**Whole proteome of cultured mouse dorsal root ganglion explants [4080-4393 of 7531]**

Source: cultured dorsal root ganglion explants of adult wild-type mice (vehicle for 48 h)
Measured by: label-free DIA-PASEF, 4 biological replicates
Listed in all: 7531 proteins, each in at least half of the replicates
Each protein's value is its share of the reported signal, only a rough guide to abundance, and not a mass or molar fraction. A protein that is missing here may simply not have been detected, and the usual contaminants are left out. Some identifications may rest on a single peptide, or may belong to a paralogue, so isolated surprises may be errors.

Rank	Symbol	Description	Amount (ppm)
4080	Fam91a1	Protein FAM91A1	29
4081	Mrpl49	Large ribosomal subunit protein mL49	29
4082	Tor3a	Torsin-3A	29
4083	Aida	Axin interactor, dorsalization-associated protein	29
4084	Nav1	Neuron navigator 1	29
4085	Sparcl1	SPARC-like protein 1	29
4086	Fam210a	Protein FAM210A	29
4087	Kpna4	Importin subunit alpha-3	29
4088	Agpat5	1-acyl-sn-glycerol-3-phosphate acyltransferase epsilon	29
4089	Mia2	Melanoma inhibitory activity protein 2	29
4090	Wnk1	Serine/threonine-protein kinase WNK1	29
4091	Smu1	WD40 repeat-containing protein SMU1	29
4092	Aamdc	Mth938 domain-containing protein	29
4093	Stk10	Serine/threonine-protein kinase 10	29
4094	Pigz	GPI alpha-1,2-mannosyltransferase 4	29
4095	Mospd2	Motile sperm domain-containing protein 2	29
4096	Man2b1	Lysosomal alpha-mannosidase	29
4097	Mmp20	Matrix metalloproteinase-20	29
4098	GOLGA7B	Golgin subfamily A member 7B	29
4099	Kifbp	KIF-binding protein	29
4100	Usp39	Ubiquitin carboxyl-terminal hydrolase 39	29
4101	Ocrl	Inositol polyphosphate 5-phosphatase OCRL	29
4102	Toe1	Target of EGR1 protein 1	29
4103	Bud31	Protein BUD31 homolog	29
4104	Syne2	Nesprin-2	29
4105	Slc7a14	Solute carrier family 7 member 14	29
4106	Cyth3	Cytohesin-3	29
4107	P2rx4	P2X purinoceptor 4	29
4108	Tmem87b	Transmembrane protein 87B	29
4109	Parl	Presenilin-associated rhomboid-like protein, mitochondrial	29
4110	Srsf10	Serine/arginine-rich splicing factor 10	29
4111	Tapbpl	Tapasin-related protein	29
4112	Sardh	Sarcosine dehydrogenase, mitochondrial	29
4113	Specc1l	Cytospin-A	29
4114	Cyb5d2	Neuferricin	29
4115	Trir	Telomerase RNA component interacting RNase	29
4116	Pam16	Mitochondrial import inner membrane translocase subunit TIM16	29
4117	Gba2	Non-lysosomal glucosylceramidase	29
4118	Sbf1	Myotubularin-related protein 5	29
4119	Uck2	Uridine-cytidine kinase 2	29
4120	Plrg1	Pleiotropic regulator 1	29
4121	Dtd1	D-aminoacyl-tRNA deacylase 1	29
4122	Tubb1	Tubulin beta-1 chain	29
4123	Hcn2	Potassium/sodium hyperpolarization-activated cyclic nucleotide-gated channel 2	29
4124	H2-Ab1		29
4125	Tradd	Tumor necrosis factor receptor type 1-associated DEATH domain protein	29
4126	Abca5	Cholesterol transporter ABCA5	29
4127	Cds1	Phosphatidate cytidylyltransferase 1	29
4128	Slc1a5	Neutral amino acid transporter B(0)	29
4129	Uevld	Ubiquitin-conjugating enzyme E2 variant 3	29
4130	Dnajb14	DnaJ homolog subfamily B member 14	29
4131	Ebpl	Emopamil-binding protein-like	29
4132	Limd1	LIM domain-containing protein 1	29
4133	Dhdh	Trans-1,2-dihydrobenzene-1,2-diol dehydrogenase	29
4134	As3mt	Arsenite methyltransferase	29
4135	Iqsec1	IQ motif and SEC7 domain-containing protein 1	28
4136	Gabarap	Gamma-aminobutyric acid receptor-associated protein	28
4137	Anks1a	Ankyrin repeat and SAM domain-containing protein 1A	28
4138	Tmem161a	Transmembrane protein 161A	28
4139	Cacnb3	Voltage-dependent L-type calcium channel subunit beta-3	28
4140	Clcn3	H(+)/Cl(-) exchange transporter 3	28
4141	Hmbox1	Homeobox-containing protein 1	28
4142	Ctif	CBP80/20-dependent translation initiation factor	28
4143	Plvap	Plasmalemma vesicle-associated protein	28
4144	Mad1l1	Mitotic spindle assembly checkpoint protein MAD1	28
4145	Pcsk1	Neuroendocrine convertase 1	28
4146	Qrsl1	Glutamyl-tRNA(Gln) amidotransferase subunit A, mitochondrial	28
4147	Scamp4	Secretory carrier-associated membrane protein 4	28
4148	Ivns1abp	Influenza virus NS1A-binding protein homolog	28
4149	Ddx24	ATP-dependent RNA helicase DDX24	28
4150	Usp38	Ubiquitin carboxyl-terminal hydrolase 38	28
4151	Ate1	Arginyl-tRNA--protein transferase 1	28
4152	Kyat3	Kynurenine--oxoglutarate transaminase 3	28
4153	Nadk2	NAD kinase 2, mitochondrial	28
4154	Ssbp2	Single-stranded DNA-binding protein 2	28
4155	Plxna1	Plexin-A1	28
4156	Dmwd	Dystrophia myotonica WD repeat-containing protein	28
4157	Pbdc1	Protein PBDC1	28
4158	Nectin2	Nectin-2	28
4159	Pld2	Phospholipase D2	28
4160	Mfsd3	Major facilitator superfamily domain-containing protein 3	28
4161	Hars2	Histidine--tRNA ligase, mitochondrial	28
4162	Ndufaf5	Arginine-hydroxylase NDUFAF5, mitochondrial	28
4163	Llgl1	Lethal(2) giant larvae protein homolog 1	28
4164	Plekha4	Pleckstrin homology domain-containing family A member 4	28
4165	Col3a1	Collagen alpha-1(III) chain	28
4166	Elp2	Elongator complex protein 2	28
4167	Nek1	Serine/threonine-protein kinase Nek1	28
4168	Slc17a5	Sialin	28
4169	Mpdz	Multiple PDZ domain protein	28
4170	Zzef1	Zinc finger ZZ-type and EF-hand domain-containing protein 1	28
4171	Trappc9	Trafficking protein particle complex subunit 9	28
4172	Lrrc8c	Volume-regulated anion channel subunit LRRC8C	28
4173	Ephx2	Bifunctional epoxide hydrolase 2	28
4174	Slc22a18		28
4175	Actn1	Alpha-actinin-1	28
4176	Aff4	AF4/FMR2 family member 4	28
4177	Dock5	Dedicator of cytokinesis protein 5	28
4178	Pml	Protein PML	28
4179	Dpy30	Protein dpy-30 homolog	28
4180	Cdk13	Cyclin-dependent kinase 13	28
4181	Rai14	Ankycorbin	28
4182	Sc5d	Lathosterol oxidase	28
4183	Gltp	Glycolipid transfer protein	28
4184	Slc25a32	Solute carrier family 25 member 32	28
4185	Wdr18	WD repeat-containing protein 18	28
4186	Stab1	Stabilin-1	28
4187	Uxs1	UDP-glucuronic acid decarboxylase 1	28
4188	Clic5	Chloride intracellular channel protein 5	28
4189	Srcin1	SRC kinase signaling inhibitor 1	28
4190	Rap2b	Ras-related protein Rap-2b	28
4191	Usp24	Ubiquitin carboxyl-terminal hydrolase 24	28
4192	Wdr11	WD repeat-containing protein 11	28
4193	Xpo5	Exportin-5	28
4194	Igsf3	Immunoglobulin superfamily member 3	28
4195	Aox1	Aldehyde oxidase 1	28
4196	Ano8	Anoctamin-8	28
4197	Rassf9	Ras association domain-containing protein 9	28
4198	Dnaaf5	Dynein axonemal assembly factor 5	28
4199	Tmem97	Sigma intracellular receptor 2	28
4200	Sil1	Nucleotide exchange factor SIL1	28
4201	Fastkd2	FAST kinase domain-containing protein 2, mitochondrial	28
4202	Fmod	Fibromodulin	28
4203	Mfap5	Microfibrillar-associated protein 5	28
4204	P3h1	Prolyl 3-hydroxylase 1	28
4205	Aif1l	Allograft inflammatory factor 1-like	28
4206	Edc3	Enhancer of mRNA-decapping protein 3	28
4207	Rbm10		28
4208	Gclc	Glutamate--cysteine ligase catalytic subunit	28
4209	Slc1a3	Excitatory amino acid transporter 1	28
4210	Mcee	Methylmalonyl-CoA epimerase, mitochondrial	28
4211	Fbxo6	F-box only protein 6	28
4212	Prps2	Ribose-phosphate pyrophosphokinase 2	28
4213	Ensa	Alpha-endosulfine	28
4214	Cystm1	Cysteine-rich and transmembrane domain-containing protein 1	28
4215	Pcsk2	Neuroendocrine convertase 2	28
4216	Ggcx	Vitamin K-dependent gamma-carboxylase	27
4217	Fto	Alpha-ketoglutarate-dependent dioxygenase FTO	27
4218	Mtnd3		27
4219	Oxsm	3-oxoacyl-[acyl-carrier-protein] synthase, mitochondrial	27
4220	Ankmy2	Ankyrin repeat and MYND domain-containing protein 2	27
4221	Mrpl30	Large ribosomal subunit protein uL30m	27
4222	Emc6	ER membrane protein complex subunit 6	27
4223	Tma7	Translation machinery-associated protein 7	27
4224	Pptc7	Protein phosphatase PTC7 homolog	27
4225	Hdhd5	Haloacid dehalogenase-like hydrolase domain-containing 5	27
4226	Dlgap4	Disks large-associated protein 4	27
4227	Ndst1	Bifunctional heparan sulfate N-deacetylase/N-sulfotransferase 1	27
4228	Rufy1	RUN and FYVE domain-containing protein 1	27
4229	Hscb	Iron-sulfur cluster co-chaperone protein HscB	27
4230	Pus1	Pseudouridylate synthase 1 homolog	27
4231	Diras2	GTP-binding protein Di-Ras2	27
4232	Slc25a33	Solute carrier family 25 member 33	27
4233	Mocos	Molybdenum cofactor sulfurase	27
4234	Coq7	NADPH-dependent 3-demethoxyubiquinone 3-hydroxylase, mitochondrial	27
4235	Alg8	Dolichyl pyrophosphate Glc1Man9GlcNAc2 alpha-1,3-glucosyltransferase	27
4236	Procr	Endothelial protein C receptor	27
4237	Lrrc8d	Volume-regulated anion channel subunit LRRC8D	27
4238	Dennd3	DENN domain-containing protein 3	27
4239	Nup88	Nuclear pore complex protein Nup88	27
4240	Txndc15	Thioredoxin domain-containing protein 15	27
4241	Mtss1	Protein MTSS 1	27
4242	Smc4	Structural maintenance of chromosomes protein 4	27
4243	Slc25a30	Kidney mitochondrial carrier protein 1	27
4244	Septin4	Septin-4	27
4245	Psme4	Proteasome activator complex subunit 4	27
4246	Mpzl1	Myelin protein zero-like protein 1	27
4247	Nfia	Nuclear factor 1 A-type	27
4248	Gpr37l1	G-protein coupled receptor 37-like 1	27
4249	Tuba8	Tubulin alpha-8 chain	27
4250	Fitm2	Acyl-coenzyme A diphosphatase FITM2	27
4251	Ovca2	Esterase OVCA2	27
4252	Lrrfip1	Leucine-rich repeat flightless-interacting protein 1	27
4253	Efnb1	Ephrin-B1	27
4254	Reps2	RalBP1-associated Eps domain-containing protein 2	27
4255	Dnajc9	DnaJ homolog subfamily C member 9	27
4256	Clns1a	Methylosome subunit pICln	27
4257	Stk3	Serine/threonine-protein kinase 3	27
4258	Akap8l	A-kinase anchor protein 8-like	27
4259	Sugp1	SURP and G-patch domain-containing protein 1	27
4260	Stat6	Signal transducer and transcription activator 6	27
4261	Dzank1	Double zinc ribbon and ankyrin repeat-containing protein 1	27
4262	Tapt1	Transmembrane anterior posterior transformation protein 1	27
4263	Tmem126b	Complex I assembly factor TMEM126B, mitochondrial	27
4264	Trappc1	Trafficking protein particle complex subunit 1	27
4265	Ptgis	Prostacyclin synthase	27
4266	Amer2	APC membrane recruitment protein 2	27
4267	Selenoo	Protein adenylyltransferase SelO, mitochondrial	27
4268	Fmnl1	Formin-like protein 1	27
4269	Prkacb	cAMP-dependent protein kinase catalytic subunit beta	27
4270	Skt	Sickle tail protein	27
4271	Cnst	Consortin	27
4272	Shoc2	Leucine-rich repeat protein SHOC-2	27
4273	Sipa1l2	Signal-induced proliferation-associated 1-like protein 2	27
4274	Tmem120a	Transmembrane protein 120A	27
4275	Mturn	Maturin	27
4276	Gatad2b	Transcriptional repressor p66-beta	27
4277	Igfbp7	Insulin-like growth factor-binding protein 7	27
4278	Mindy2	Ubiquitin carboxyl-terminal hydrolase MINDY-2	27
4279	Bcr	Breakpoint cluster region protein	27
4280	Adh1	Alcohol dehydrogenase 1	27
4281	Cpsf4	Cleavage and polyadenylation specificity factor subunit 4	27
4282	Cacnb1	Voltage-dependent L-type calcium channel subunit beta-1	27
4283	Pcid2	PCI domain-containing protein 2	27
4284	Tnrc6b	Trinucleotide repeat-containing gene 6B protein	27
4285	Hspa12b	Heat shock 70 kDa protein 12B	27
4286	Txnl4a	Thioredoxin-like protein 4A	27
4287	Wdr13	WD repeat-containing protein 13	27
4288	Cert1	Ceramide transfer protein	27
4289	Parva	Alpha-parvin	27
4290	Pik3c3	Phosphatidylinositol 3-kinase catalytic subunit type 3	27
4291	Pithd1	PITH domain-containing protein 1	27
4292	Rrp9	U3 small nucleolar RNA-interacting protein 2	27
4293	Pex3	Peroxisomal biogenesis factor 3	26
4294	Agap1	Arf-GAP with GTPase, ANK repeat and PH domain-containing protein 1	26
4295	Gigyf2	GRB10-interacting GYF protein 2	26
4296	Cdk7	Cyclin-dependent kinase 7	26
4297	Dis3	Exosome complex exonuclease RRP44	26
4298	Clptm1l	Lipid scramblase CLPTM1L	26
4299	Ap3b1	AP-3 complex subunit beta-1	26
4300	Dnttip2	Deoxynucleotidyltransferase terminal-interacting protein 2	26
4301	Mast4	Microtubule-associated serine/threonine-protein kinase 4	26
4302	Zdhhc13	Palmitoyltransferase ZDHHC13	26
4303	Cdc37l1	Hsp90 co-chaperone Cdc37-like 1	26
4304	Dpm3	Dolichol-phosphate mannosyltransferase subunit 3	26
4305	Plgrkt	Plasminogen receptor (KT)	26
4306	Nup160	Nuclear pore complex protein Nup160	26
4307	Reps1	RalBP1-associated Eps domain-containing protein 1	26
4308	Derl2	Derlin-2	26
4309	Ubqln4	Ubiquilin-4	26
4310	Rilpl1	RILP-like protein 1	26
4311	Pecr	Peroxisomal trans-2-enoyl-CoA reductase	26
4312	Rab12	Ras-related protein Rab-12	26
4313	Pnkd	Probable thioesterase PNKD	26
4314	Zfand5	AN1-type zinc finger protein 5	26
4315	Pxk	PX domain-containing protein kinase-like protein	26
4316	Pds5a	Sister chromatid cohesion protein PDS5 homolog A	26
4317	Akap9	A-kinase anchor protein 9	26
4318	Cherp	Calcium homeostasis endoplasmic reticulum protein	26
4319	Iba57	Iron-sulfur cluster assembly factor IBA57, mitochondrial	26
4320	Lpcat2	Lysophosphatidylcholine acyltransferase 2	26
4321	Npc1l1	NPC1-like intracellular cholesterol transporter 1	26
4322	Xrcc6	X-ray repair cross-complementing protein 6	26
4323	Snupn	Snurportin-1	26
4324	Hmgn5	High mobility group nucleosome-binding domain-containing protein 5	26
4325	Znf512	Zinc finger protein 512	26
4326	Vstm2l	V-set and transmembrane domain-containing protein 2-like protein	26
4327	Bst2	Bone marrow stromal antigen 2	26
4328	Ghdc	GH3 domain-containing protein	26
4329	Dhx57	Putative ATP-dependent RNA helicase DHX57	26
4330	Tmem70	Transmembrane protein 70, mitochondrial	26
4331	Zfp36l1	mRNA decay activator protein ZFP36L1	26
4332	Trim32	E3 ubiquitin-protein ligase TRIM32	26
4333	Mettl9	Protein-L-histidine N-pros-methyltransferase	26
4334	Galns	N-acetylgalactosamine-6-sulfatase	26
4335	Ctbs	Di-N-acetylchitobiase	26
4336	Dhodh	Dihydroorotate dehydrogenase (quinone), mitochondrial	26
4337	Abcd1	ATP-binding cassette sub-family D member 1	26
4338	Mtmr2	Phosphatidylinositol-3,5-bisphosphate 3-phosphatase MTMR2	26
4339	Senp8	Sentrin-specific protease 8	26
4340	Hlcs	Biotin--protein ligase	26
4341	Herc4	Probable E3 ubiquitin-protein ligase HERC4	26
4342	Efemp1	EGF-containing fibulin-like extracellular matrix protein 1	26
4343	Cdkn2aip	CDKN2A-interacting protein	26
4344	Flad1	FAD synthase	26
4345	Sowahc	Ankyrin repeat domain-containing protein SOWAHC	26
4346	Scin	Scinderin	26
4347	Smarcc1	SWI/SNF complex subunit SMARCC1	26
4348	Snrpf	Small nuclear ribonucleoprotein F	26
4349	Cnn2	Calponin-2	26
4350	Mylk	Myosin light chain kinase, smooth muscle	26
4351	Ppp2r5a	Serine/threonine-protein phosphatase 2A 56 kDa regulatory subunit alpha isoform	26
4352	Rlbp1	Retinaldehyde-binding protein 1	26
4353	Lrch3	DISP complex protein LRCH3	26
4354	Arhgap28	Rho GTPase-activating protein 28	26
4355	Cd163	Scavenger receptor cysteine-rich type 1 protein M130	26
4356	Ccser2	Serine-rich coiled-coil domain-containing protein 2	26
4357	B3glct	Beta-1,3-glucosyltransferase	26
4358	Tap2	Antigen peptide transporter 2	26
4359	Borcs5	BLOC-1-related complex subunit 5	26
4360	Hmgcr	3-hydroxy-3-methylglutaryl-coenzyme A reductase	26
4361	Stard4	StAR-related lipid transfer protein 4	26
4362	Optn	Optineurin	26
4363	Celf2	CUGBP Elav-like family member 2	26
4364	Rrm2	Ribonucleoside-diphosphate reductase subunit M2	26
4365	Usp12	Ubiquitin carboxyl-terminal hydrolase 12	26
4366	Ei24	Etoposide-induced protein 2.4	26
4367	Olfml3	Olfactomedin-like protein 3	26
4368	Utp25	U3 small nucleolar RNA-associated protein 25 homolog	26
4369	Lamtor2	Ragulator complex protein LAMTOR2	26
4370	Trappc2	Trafficking protein particle complex subunit 2	26
4371	Zc3h14	Zinc finger CCCH domain-containing protein 14	26
4372	Sf3b6	Splicing factor 3B subunit 6	26
4373	Txndc11	Thioredoxin domain-containing protein 11	26
4374	Myl9	Myosin regulatory light polypeptide 9	26
4375	Pgap4	GPI-N-acetylgalactosamine transferase PGAP4	26
4376	Nck1	SH2/SH3 adapter protein Nck1	26
4377	Vkorc1	Vitamin K epoxide reductase complex subunit 1	26
4378	Commd7	COMM domain-containing protein 7	26
4379	Rps6ka4	Ribosomal protein S6 kinase alpha-4	26
4380	Elmod2	ELMO domain-containing protein 2	26
4381	Polr3b	DNA-directed RNA polymerase III subunit RPC2	26
4382	Cyp2s1	Cytochrome P450 2S1	26
4383	Cep135	Centrosomal protein of 135 kDa	25
4384	Srpk1	SRSF protein kinase 1	25
4385	Rbm22	Pre-mRNA-splicing factor RBM22	25
4386	Dcaf5	DDB1- and CUL4-associated factor 5	25
4387	Scyl1	N-terminal kinase-like protein	25
4388	Rabggtb	Geranylgeranyl transferase type-2 subunit beta	25
4389	Ash2l	Set1/Ash2 histone methyltransferase complex subunit ASH2	25
4390	Slc25a19	Mitochondrial thiamine pyrophosphate carrier	25
4391	Exosc8	Exosome complex component RRP43	25
4392	Plekhb2	Pleckstrin homology domain-containing family B member 2	25
4393	B4galnt1	Beta-1,4 N-acetylgalactosaminyltransferase 1	25